Small polar metabolites in mouse liver extracted with a thiol-trapping buffer

Small chunks of liver from C57BL/6 mice were homogenised in cold methanol and ammonium acetate containing ascorbate as an antioxidant and Ellman's reagent (DTNB). Ellman's reagent reacts with free thiols, which helps stop them oxidising during preparation. Polar metabolites were then measured by HILIC LC-MS. The work was part of a methods study on preserving redox-sensitive metabolites in tissues.

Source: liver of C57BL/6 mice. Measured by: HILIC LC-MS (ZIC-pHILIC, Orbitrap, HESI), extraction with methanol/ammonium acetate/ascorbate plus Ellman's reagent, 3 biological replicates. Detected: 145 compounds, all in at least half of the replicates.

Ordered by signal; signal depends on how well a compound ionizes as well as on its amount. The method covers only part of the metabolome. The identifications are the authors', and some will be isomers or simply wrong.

• Betaine
• Glycerophosphocholine
• Glutamine
• Nicotinamide
• Carnitine
• Phosphocholine
• CAR 2:0
• Taurine
• Creatine
• Lactic acid
• Histidine
• Adenosine
• Hypoxanthine
• Proline
• Glutathione
• AMP
• CAR 4:0
• CAR 3:0
• S-Adenosylhomocysteine
• Inosine
• Malic acid
• Xanthine
• 2-Hydroxyglutaric acid
• Alanine
• NAD+
• S-Adenosylmethionine
• Itaconic acid
• 2-Aminoadipic acid
• Glutamic acid
• Lysine
• Uric acid
• Dimethylglycine
• CAR 5:0
• Leucine
• N-Acetylglutamine
• Glyceric acid
• Glycerol 3-phosphate
• Succinic acid
• Tyrosine
• Citrulline
• NADH
• Valine
• Isoleucine
• Glucose
• Ornithine
• Arginine
• Threonine
• Tryptophan
• Methionine
• Glutathione disulfide
• Sarcosine
• Saccharopine
• IMP
• Creatinine
• UMP
• Phenylalanine
• N-Acetylglutamic acid
• UDP-hexose
• ADP
• Adenine
• Guanidoacetic acid
• UDP-N-acetylglucosamine
• beta-Alanine
• Fumaric acid
• Choline
• Xanthosine
• Aspartic acid
• Palmitic acid
• NADP+
• Cystathionine
• GMP
• Argininosuccinic acid
• Acetyl-CoA
• GABA
• Phosphoethanolamine
• 3-Hydroxybutyric acid
• 3-Ureidopropionic acid
• 2-Aminobutyric acid
• Guanosine
• 2-Hydroxybutyric acid
• myo-Inositol
• Pipecolic acid
• N-Acetyllysine
• Glucose 6-phosphate
• Glycine
• Fructose 6-phosphate or Glucose 1-phosphate
• Asparagine
• 3-Phosphoglyceric acid
• Serine
• ATP
• Anserine
• Sedoheptulose 7-phosphate
• Urocanic acid
• Homocitrulline
• Allantoin
• Carnosine
• Deoxycytidine
• Methionine sulfoxide
• N-Acetylserine
• Hypotaurine
• NADPH
• Uridine
• Kynurenine
• Orotic acid
• Guanine
• Phosphocreatine
• Acetoacetic acid
• DHAP
• 2-Oxobutyric acid
• UDP
• Hydroxyproline or 5-Aminolevulinic acid
• 3-Hydroxyisobutyric acid
• N-Acetylphenylalanine
• Cytidine
• CMP
• cis-Aconitic acid
• Pseudouridine
• N-Acetylornithine
• cAMP
• 4-Aminobenzoic acid
• Ribose 5-phosphate or Ribulose 5-phosphate or 3-Methyllysine
• Pyridoxal
• dTTP
• Phosphoenolpyruvic acid
• Uracil
• 5'-Methylthioadenosine
• Ribose 1-phosphate
• Fructose 1,6-bisphosphate
• GDP
• Kynurenic acid
• gamma-Glutamylalanine
• UTP
• N-Formylmethionine
• AICAR
• 6-Phosphogluconic acid
• Erythrose 4-phosphate
• Coenzyme A
• N-Acetylmethionine
• Phenylacetylglutamine
• Cytosine
• N-Acetylaspartic acid
• CDP
• GTP
• Thiamine
• Thymidine

Betaine, glycerophosphocholine, glutamine, nicotinamide and carnitine head the list. Urea-cycle intermediates including citrulline, ornithine and argininosuccinic acid were detected. Because Ellman's reagent derivatises free thiols, the glutathione signal may not reflect the tissue's total glutathione pool.